Title: S100A12, Protein S100 in Equus caballus

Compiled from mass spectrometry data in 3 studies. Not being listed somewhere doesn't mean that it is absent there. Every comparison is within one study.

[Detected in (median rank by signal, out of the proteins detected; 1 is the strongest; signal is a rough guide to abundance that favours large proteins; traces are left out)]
right atrium  rank 1100 of 3000 (1 study)
left atrium  rank 1300 of 3100 (1 study)
left ventricle  rank 1200 of 2700 (1 study)
endometrium  rank 1300 of 2000 (1 study)
articular cartilage  rank 1900 of 3000 (1 study)